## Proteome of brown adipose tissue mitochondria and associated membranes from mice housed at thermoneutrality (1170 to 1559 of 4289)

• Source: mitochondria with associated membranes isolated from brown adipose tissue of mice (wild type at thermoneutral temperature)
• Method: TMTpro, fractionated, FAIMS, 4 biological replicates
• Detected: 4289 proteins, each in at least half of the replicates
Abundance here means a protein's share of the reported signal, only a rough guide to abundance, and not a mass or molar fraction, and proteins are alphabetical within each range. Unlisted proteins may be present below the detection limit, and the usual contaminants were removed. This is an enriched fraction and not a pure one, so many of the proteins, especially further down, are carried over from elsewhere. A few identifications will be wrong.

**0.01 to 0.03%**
RIKEN cDNA 2310061I04 gene (2310061I04Rik); Alanine--tRNA ligase, cytoplasmic (Aars1); Multidrug resistance-associated protein 1 (Abcc1); ATP-binding cassette sub-family F member 1 (Abcf1); Palmitoyl-protein thioesterase ABHD10, mitochondrial (Abhd10); Protein ABHD15 (Abhd15); Apoptotic chromatin condensation inducer in the nucleus (Acin1); Peroxisomal acyl-coenzyme A oxidase 3 (Acox3); Lysosomal acid phosphatase (Acp2); Tartrate-resistant acid phosphatase type 5 (Acp5); Lysophosphatidic acid phosphatase type 6 (Acp6); Long-chain-fatty-acid--CoA ligase 4 (Acsl4); Gamma-adducin (Add3); Alcohol dehydrogenase class-3 (Adh5); ADP-dependent glucokinase (Adpgk); S-adenosylhomocysteine hydrolase-like protein 1 (Ahcyl1); Putative adenosylhomocysteinase 3 (Ahcyl2); Adenylate kinase 4, mitochondrial (Ak4); Aldehyde dehydrogenase family 3 member A2 (Aldh3a2); Anoctamin-6 (Ano6); Annexin A1 (Anxa1); Annexin A7 (Anxa7); AP-1 complex subunit mu-1 (Ap1m1); AP-2 complex subunit beta (Ap2b1); AP-2 complex subunit mu (Ap2m1); AP-3 complex subunit delta-1 (Ap3d1); Apoptosis inhibitor 5 (Api5); Coatomer subunit delta (Arcn1); ADP-ribosylation factor 3 (Arf3).
Rho GTPase-activating protein 1 (Arhgap1); PRA1 family protein 3 (Arl6ip5); Arylsulfatase A (Arsa); Ecto-ADP-ribosyltransferase 3 (Art3); Adipocyte-related X-chromosome expressed sequence 1 (Arxes1); Atlastin-2 (Atl2); Sarcoplasmic/endoplasmic reticulum calcium ATPase 3 (Atp2a3); Plasma membrane calcium-transporting ATPase 4 (Atp2b4); V-type proton ATPase 116 kDa subunit a 1 (Atp6v0a1); V-type proton ATPase subunit B, brain isoform (Atp6v1b2); ATP synthase mitochondrial F1 complex assembly factor 2 (Atpaf2); ATP synthase subunit C lysine N-methyltransferase (Atpsckmt); Ataxin-2-like protein (Atxn2l); Bcl-2 homologous antagonist/killer (Bak1); B-cell receptor-associated protein 29 (Bcap29); BolA-like protein 1 (Bola1); Calcium/calmodulin-dependent protein kinase type II subunit delta (Camk2d); Calpain-1 catalytic subunit (Capn1); Calpain-2 catalytic subunit (Capn2); Calpain small subunit 1 (Capns1); Caprin-1 (Caprin1); Caspase recruitment domain-containing protein 19 (Card19); Cell cycle and apoptosis regulator protein 2 (Ccar2); Girdin (Ccdc88a); Antigen-presenting glycoprotein CD1d1 (Cd1d1); Hsp90 co-chaperone Cdc37 (Cdc37); Serine/threonine-protein kinase MRCK beta (Cdc42bpb); Small ribosomal subunit protein mS37 (Chchd1); Charged multivesicular body protein 2b (Chmp2b).
Calcineurin B homologous protein 1 (Chp1); Citron Rho-interacting kinase (Cit); Chloride intracellular channel protein 1 (Clic1); CAP-Gly domain-containing linker protein 1 (Clip1); Isoform of O08585, Clathrin light chain (Clta); COX assembly mitochondrial protein 2 homolog (Cmc2); UMP-CMP kinase (Cmpk1); UMP-CMP kinase 2, mitochondrial (Cmpk2); Cytosolic non-specific dipeptidase (Cndp2); 2',3'-cyclic-nucleotide 3'-phosphodiesterase (Cnp); Catechol O-methyltransferase domain-containing protein 1 (Comtd1); Coenzyme Q-binding protein COQ10 homolog B, mitochondrial (Coq10b); Ubiquinone biosynthesis protein COQ4 homolog, mitochondrial (Coq4); Atypical kinase COQ8B, mitochondrial (Coq8b); Heme A synthase COX15 (Cox15); Cytochrome c oxidase subunit 7A2-like, mitochondrial (Cox7a2l); Copine-3 (Cpne3); Protein disulfide isomerase Creld1 (Creld1); Quinone oxidoreductase (Cryz); Exportin-2 (Cse1l); Catenin alpha-2 (Ctnna2); Lysosomal protective protein (Ctsa); NADH-cytochrome b5 reductase 1 (Cyb5r1); Cytoplasmic FMR1-interacting protein 1 (Cyfip1); Dolichyl-diphosphooligosaccharide--protein glycosyltransferase subunit DAD1 (Dad1); Nucleolar RNA helicase 2 (Ddx21); Probable ATP-dependent RNA helicase DDX27 (Ddx27); Spliceosome RNA helicase Ddx39b (Ddx39b); Probable ATP-dependent RNA helicase DDX46 (Ddx46).
Diacylglycerol O-acyltransferase 1 (Dgat1); Deoxyguanosine kinase, mitochondrial (Dguok); Trans-1,2-dihydrobenzene-1,2-diol dehydrogenase (Dhdh); ATP-dependent RNA helicase DHX15 (Dhx15); H/ACA ribonucleoprotein complex subunit DKC1 (Dkc1); Disks large homolog 1 (Dlg1); ATP synthase subunit s, mitochondrial (Dmac2l); DnaJ homolog subfamily B member 1 (Dnajb1); Isoform of Q9D844, DnaJ homolog subfamily C member 4 (Dnajc4); DnaJ homolog subfamily C member 7 (Dnajc7); Aspartyl aminopeptidase (Dnpep); Dedicator of cytokinesis protein 7 (Dock7); Dolichol-phosphate mannosyltransferase subunit 1 (Dpm1); Dystonin (Dst); Cytoplasmic dynein 1 light intermediate chain 1 (Dync1li1); Dynein light chain 1, cytoplasmic (Dynll1); Dynein light chain 2, cytoplasmic (Dynll2); Nondiscriminating glutamyl-tRNA synthetase EARS2, mitochondrial (Ears2); Enoyl-CoA hydratase domain-containing protein 2, mitochondrial (Echdc2); Endothelial differentiation-related factor 1 (Edf1); Eukaryotic translation initiation factor 2 subunit 2 (Eif2s2); Eukaryotic translation initiation factor 3 subunit B (Eif3b); Eukaryotic translation initiation factor 3 subunit E (Eif3e); Eukaryotic translation initiation factor 3 subunit I (Eif3i); Eukaryotic translation initiation factor 3 subunit L (Eif3l); Eukaryotic translation initiation factor 4B (Eif4b); Zinc phosphodiesterase ELAC protein 2 (Elac2); Endoplasmic reticulum membrane protein complex subunit 7 (Emc7); Endonuclease G, mitochondrial (Endog).
Endoplasmic reticulum metallopeptidase 1 (Ermp1); ERO1-like protein alpha (Ero1a); Eukaryotic peptide chain release factor subunit 1 (Etf1); Electron transfer flavoprotein regulatory factor 1 (Etfrf1); Persulfide dioxygenase ETHE1, mitochondrial (Ethe1); Fatty acid-binding protein 5 (Fabp5); Bis(5'-adenosyl)-triphosphatase (Fhit); Peptidyl-prolyl cis-trans isomerase FKBP8 (Fkbp8); Peptidyl-prolyl cis-trans isomerase FKBP9 (Fkbp9); Isoform of P29391, Ferritin (Ftl1); Isoform of Q91WJ8, Far upstream element-binding protein 1 (Fubp1); FUN14 domain-containing protein 2 (Fundc2); Large ribosomal subunit protein mL64 (Gadd45gip1); Lysosomal acid glucosylceramidase (Gba1); Glycine cleavage system H protein, mitochondrial (Gcsh); ATPase GET3 (Get3); FAD-linked sulfhydryl oxidase ALR (Gfer); Beta-galactosidase (Glb1); Golgi apparatus protein 1 (Glg1); Guanine nucleotide-binding protein G(I)/G(S)/G(O) subunit gamma-5 (Gng5); Glycerol-3-phosphate dehydrogenase 1-like protein (Gpd1l); Eukaryotic peptide chain release factor GTP-binding subunit ERF3A (Gspt1); Putative GTP-binding protein 6 (Gtpbp6); Histone H1.0 (H1-0); Histone H1.1 (H1-1); Histone H1.2 (H1-2); H-2 class I histocompatibility antigen, K-B alpha chain (H2-K1); Beta-hexosaminidase subunit beta (Hexb); Hepatocyte growth factor-regulated tyrosine kinase substrate (Hgs).
Heterogeneous nuclear ribonucleoprotein A1 (Hnrnpa1); Isoform of Q8R081, Heterogeneous nuclear ribonucleoprotein L (Hnrnpl); Heat shock 70 kDa protein 12B (Hspa12b); Heat shock 70 kDa protein 4L (Hspa4l); Serine protease HTRA2, mitochondrial (Htra2); E3 ubiquitin-protein ligase HUWE1 (Huwe1); Interleukin enhancer-binding factor 3 (Ilf3); Scaffold protein ILK (Ilk); Inosine-5'-monophosphate dehydrogenase 2 (Impdh2); Importin-5 (Ipo5); IST1 homolog (Ist1); KH domain-containing, RNA-binding, signal transduction-associated protein 1 (Khdrbs1); Isoform of O88447, Kinesin light chain (Klc1); Kelch-like protein 41 (Klhl41); Laminin subunit beta-2 (Lamb2); Lysosome-associated membrane glycoprotein 1 (Lamp1); Ragulator complex protein LAMTOR3 (Lamtor3); Lipid droplet-associated hydrolase (Ldah); Galectin-1 (Lgals1); Lipoyl synthase, mitochondrial (Lias); LIM domain and actin-binding protein 1 (Lima1); Vesicular integral-membrane protein VIP36 (Lman2); Lipoprotein lipase (Lpl); Lumican (Lum); LYR motif-containing protein 4 (Lyrm4); Complex III assembly factor LYRM7 (Lyrm7); Dolichyl-diphosphooligosaccharide--protein glycosyltransferase subunit MAGT1 (Magt1); Microtubule-associated protein 1B (Map1b); Methionine--tRNA ligase, mitochondrial (Mars2).
S-adenosylmethionine synthase isoform type-2 (Mat2a); Methylmalonyl-CoA epimerase, mitochondrial (Mcee); DNA replication licensing factor MCM6 (Mcm6); Ribosome assembly protein METTL17, mitochondrial (Mettl17); Methyltransferase-like 7A1 (Mettl7a1); Calcium uptake protein 1, mitochondrial (Micu1); Calcium uptake protein 3, mitochondrial (Micu3); Mitochondrial dynamics protein MID51 (Mief1); Neprilysin (Mme); Large ribosomal subunit protein uL23m (Mrpl23); Large ribosomal subunit protein bL27m (Mrpl27); Large ribosomal subunit protein uL30m (Mrpl30); Large ribosomal subunit protein bL33m (Mrpl33); Large ribosomal subunit protein mL40 (Mrpl40); Isoform of Q8JZS9, 39S ribosomal protein L48, mitochondrial (Mrpl48); Large ribosomal subunit protein mL49 (Mrpl49); Large ribosomal subunit protein mL53 (Mrpl53); Small ribosomal subunit protein uS10m (Mrps10); Small ribosomal subunit protein uS12m (Mrps12); Small ribosomal subunit protein mS40 (Mrps18b); Small ribosomal subunit protein mS25 (Mrps25); 5-formyltetrahydrofolate cyclo-ligase (Mthfs); 5-taurinomethyluridine-[tRNA] synthase subunit MTO1, mitochondrial (Mto1); Serine/threonine-protein kinase mTOR (Mtor); Exosome RNA helicase MTR4 (Mtrex); Mitochondrial translation release factor in rescue (Mtrfr); Isoform of Q5HZI1, Microtubule-associated tumor suppressor 1 homolog (Mtus1); Mitochondrial ubiquitin ligase activator of NFKB 1 (Mul1); Myosin-3 (Myh3).
Unconventional myosin-XVIIIa (Myo18a); Unconventional myosin-Va (Myo5a); Myotilin (Myot); N-acylethanolamine-hydrolyzing acid amidase (Naaa); Gamma-soluble NSF attachment protein (Napg); Asparaginyl-tRNA synthetase (Nars2); BOS complex subunit NCLN (Ncln); Protein NipSnap homolog 3B (Nipsnap3b); NF-kappa-B-repressing factor (Nkrf); Nucleoside diphosphate kinase 3 (Nme3); Nucleolar protein 56 (Nop56); GTPase NRas (Nras); Neuropilin-1 (Nrp1); RNA cytosine C(5)-methyltransferase NSUN2 (Nsun2); 5-cytosine rRNA methyltransferase NSUN4 (Nsun4); Cytosolic 5'-nucleotidase 3A (Nt5c3a); Bis(5'-nucleosyl)-tetraphosphatase [asymmetrical] (Nudt2); Nuclear mitotic apparatus protein 1 (Numa1); Nuclear pore complex protein Nup93 (Nup93); Metalloendopeptidase OMA1, mitochondrial (Oma1); Optic atrophy 3 protein homolog (Opa3); Prolyl 4-hydroxylase subunit alpha-1 (P4ha1); Polyadenylate-binding protein (Pabpc4); Platelet-activating factor acetylhydrolase IB subunit beta (Pafah1b1); Bifunctional phosphoribosylaminoimidazole carboxylase/phosphoribosylaminoimidazole succinocarboxamide synthetase (Paics); Pantothenate kinase 1 (Pank1); Poly(rC)-binding protein 1 (Pcbp1); 28 kDa heat- and acid-stable phosphoprotein (Pdap1); [Pyruvate dehydrogenase (acetyl-transferring)] kinase isozyme 3, mitochondrial (Pdk3).
Sister chromatid cohesion protein PDS5 homolog B (Pds5b); Platelet endothelial cell adhesion molecule (Pecam1); Peroxisomal trans-2-enoyl-CoA reductase (Pecr); Peroxisomal membrane protein PEX14 (Pex14); Profilin-1 (Pfn1); 6-phosphogluconolactonase (Pgls); Phosphatidylinositol transfer protein beta isoform (Pitpnb); Putative phospholipase B-like 2 (Plbd2); N-fatty-acyl-amino acid synthase/hydrolase PM20D1 (Pm20d1); Pyridoxine-5'-phosphate oxidase (Pnpo); DNA-directed RNA polymerase, mitochondrial (Polrmt); Inorganic pyrophosphatase (Ppa1); Protein phosphatase 1 regulatory subunit 12A (Ppp1r12a); Palmitoyl-protein thioesterase 1 (Ppt1); cAMP-dependent protein kinase type II-beta regulatory subunit (Prkar2b); Peripherin (Prph); Phosphoribosyl pyrophosphate synthase-associated protein 2 (Prpsap2); Prostamide/prostaglandin F synthase (Prxl2b); Proteasome subunit alpha type-1 (Psma1); Proteasome subunit alpha type-3 (Psma3); Proteasome subunit alpha type-4 (Psma4); Proteasome subunit alpha type-5 (Psma5); Proteasome subunit alpha type-6 (Psma6); Proteasome subunit alpha type-7 (Psma7); Proteasome subunit beta type-1 (Psmb1); 26S proteasome regulatory subunit 7 (Psmc2); 26S proteasome regulatory subunit 6B (Psmc4); 26S proteasome regulatory subunit 10B (Psmc6); 26S proteasome non-ATPase regulatory subunit 11 (Psmd11).
26S proteasome non-ATPase regulatory subunit 13 (Psmd13); Proteasome activator complex subunit 1 (Psme1); Pentatricopeptide repeat-containing protein 1, mitochondrial (Ptcd1); Peptidyl-tRNA hydrolase 2, mitochondrial (Ptrh2); Ras-related protein Rab-13 (Rab13); Ras-related protein Rab-21 (Rab21); Ras-related protein Rab-2B (Rab2b); Ras-related protein Rab-35 (Rab35); Ras-related protein Rab-5B (Rab5b); Ras-related protein Rab-6A (Rab6a); UV excision repair protein RAD23 homolog B (Rad23b); DNA repair protein RAD50 (Rad50); Ran GTPase-activating protein 1 (Rangap1); Ras-related protein Rap-1A (Rap1a); Arginine--tRNA ligase, cytoplasmic (Rars1); Histone-binding protein RBBP7 (Rbbp7); RNA-binding protein 14 (Rbm14); Large ribosomal subunit protein eL14 (Rpl14); Large ribosomal subunit protein eL15 (Rpl15); Large ribosomal subunit protein eL20 (Rpl18a); Large ribosomal subunit protein uL24 (Rpl26); Large ribosomal subunit protein uL15 (Rpl27a); Large ribosomal subunit protein eL29 (Rpl29); Large ribosomal subunit protein eL32 (Rpl32); Large ribosomal subunit protein uL29 (Rpl35); Large ribosomal subunit protein eL42 (Rpl36a); Large ribosomal subunit protein uL2 (Rpl8); Large ribosomal subunit protein uL6 (Rpl9); Small ribosomal subunit protein uS11 (Rps14).
Small ribosomal subunit protein uS19 (Rps15); Small ribosomal subunit protein uS7 (Rps5); Mitochondrial mRNA pseudouridine synthase Rpusd3 (Rpusd3); Ras-related GTP-binding protein C (Rragc); Ras suppressor protein 1 (Rsu1); RNA transcription, translation and transport factor protein (RTRAF); Protein S100-A10 (S100a10); Protein S100-A13 (S100a13); Serum amyloid A-3 protein (Saa3); Serine--tRNA ligase, cytoplasmic (Sars1); Ribosome maturation protein SBDS (Sbds); Serine/threonine-protein kinase SBK2 (Sbk2); Saccharopine dehydrogenase-like oxidoreductase (Sccpdh); Protein SCO1 homolog, mitochondrial (Sco1); Succinate dehydrogenase assembly factor 2, mitochondrial (Sdhaf2); Protein transport protein Sec61 subunit alpha isoform 2 (Sec61a2); Methanethiol oxidase (Selenbp1); Protein adenylyltransferase SelO, mitochondrial (Selenoo); Protein SERAC1 (Serac1); Alpha-1-antitrypsin 1-1 (Serpina1a); Splicing factor 3A subunit 1 (Sf3a1); Splicing factor 3B subunit 3 (Sf3b3); NAD-dependent protein deacetylase sirtuin-3 (Sirt3); NAD-dependent protein deacylase sirtuin-5, mitochondrial (Sirt5); Solute carrier family 12 member 7 (Slc12a7); Mitochondrial adenyl nucleotide antiporter SLC25A23 (Slc25a23); Mitochondrial adenyl nucleotide antiporter SLC25A25 (Slc25a25); Isoform of Q8BGF9, Solute carrier family 25 member 44 (Slc25a44); SRA stem-loop-interacting RNA-binding protein, mitochondrial (Slirp).
STE20-like serine/threonine-protein kinase (Slk); Small integral membrane protein 20 (Smim20); Spermine synthase (Sms); Small nuclear ribonucleoprotein Sm D2 (Snrpd2); Small nuclear ribonucleoprotein-associated protein N (Snrpn); Sorting nexin-2 (Snx2); Sorting nexin-5 (Snx5); Sorting nexin-9 (Snx9); Sortilin (Sort1); C-Jun-amino-terminal kinase-interacting protein 4 (Spag9); Signal peptidase complex subunit 2 (Spcs2); Isoform of Q64105, Sepiapterin reductase (Spr); SPRY domain-containing protein 4 (Spryd4); Signal recognition particle subunit SRP54 (Srp54); Signal recognition particle subunit SRP68 (Srp68); Signal recognition particle receptor subunit beta (Srprb); Serine/arginine-rich splicing factor 1 (Srsf1); Metalloreductase STEAP4 (Steap4); Serine/threonine-protein kinase 10 (Stk10); Serine-threonine kinase receptor-associated protein (Strap); Switch-associated protein 70 (Swap70); Heterogeneous nuclear ribonucleoprotein Q (Syncrip); Transforming acidic coiled-coil-containing protein 1 (Tacc1); Threonine synthase-like 1 (Thnsl1); Thyroid hormone receptor-associated protein 3 (Thrap3); Mitochondrial import inner membrane translocase subunit Tim10 (Timm10); Mitochondrial import inner membrane translocase subunit Tim13 (Timm13); Mitochondrial import inner membrane translocase subunit Tim29 (Timm29); Mitochondrial import inner membrane translocase subunit Tim9 (Timm9).
Complex I assembly factor TIMMDC1, mitochondrial (Timmdc1); Transmembrane 9 superfamily member 4 (Tm9sf4); Transmembrane emp24 domain-containing protein 10 (Tmed10); Transmembrane emp24 domain-containing protein 4 (Tmed4); Transmembrane emp24 domain-containing protein 5 (Tmed5); Voltage-gated monoatomic cation channel TMEM109 (Tmem109); Transmembrane protein 126A (Tmem126a); Transmembrane protein 186 (Tmem186); Transmembrane protein 205 (Tmem205); Transmembrane protein 33 (Tmem33); Transmembrane protein 70, mitochondrial (Tmem70); Thioredoxin-related transmembrane protein 2 (Tmx2); Protein disulfide-isomerase TMX3 (Tmx3); Tensin-2 (Tns2); Mitochondrial import receptor subunit TOM22 homolog (Tomm22); Mitochondrial import receptor subunit TOM40B (Tomm40l); Mitochondrial import receptor subunit TOM5 homolog (Tomm5); Tripeptidyl-peptidase 1 (Tpp1); Transcription intermediary factor 1-beta (Trim28); tRNA dimethylallyltransferase (Trit1); Translocator protein (Tspo); Twinfilin-1 (Twf1); Alpha-taxilin (Txlna); Thioredoxin, mitochondrial (Txn2); U2 snRNP-associated SURP motif-containing protein (U2surp); Ubiquitin-associated protein 2-like (Ubap2l); Ubiquitin-conjugating enzyme E2 L3 (Ube2l3); Ubiquitin-conjugating enzyme E2 N (Ube2n); Nucleolar transcription factor 1 (Ubtf).
Isoform of Q8VCH8, UBX domain-containing protein 4 (Ubxn4); Ubiquinol-cytochrome c reductase complex assembly factor 2 (Uqcc2); Ubiquitin carboxyl-terminal hydrolase 5 (Usp5); Valine--tRNA ligase (Vars1); von Willebrand factor A domain-containing protein 5A (Vwa5a); von Willebrand factor (Vwf); Tryptophan--tRNA ligase, mitochondrial (Wars2); Xaa-Pro aminopeptidase 3 (Xpnpep3); Tyrosine-protein kinase Yes (Yes1); Synaptobrevin homolog YKT6 (Ykt6); 14-3-3 protein beta/alpha (Ywhab); 14-3-3 protein eta (Ywhah); 14-3-3 protein theta (Ywhaq).